# zipt-9 Zrt (ZRT), Irt-(IRT-) like Protein Transporter, Caenorhabditis elegans [Q9XVJ5]

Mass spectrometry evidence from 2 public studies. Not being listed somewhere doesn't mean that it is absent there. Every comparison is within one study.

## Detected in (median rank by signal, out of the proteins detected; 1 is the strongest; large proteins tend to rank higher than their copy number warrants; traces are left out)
  whole organism	no. 2600 of 5300 (1 study)

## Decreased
  whole L1 larvae of Caenorhabditis elegans (wild type N2) | UV-B (60 mJ/cm2, 6 h) vs mock treatment | 1.6-fold (n=5)
  whole L1 larvae of Caenorhabditis elegans lin-52(n771) mutants | UV-B (60 mJ/cm2, 6 h) vs mock treatment | 1.8-fold (n=5)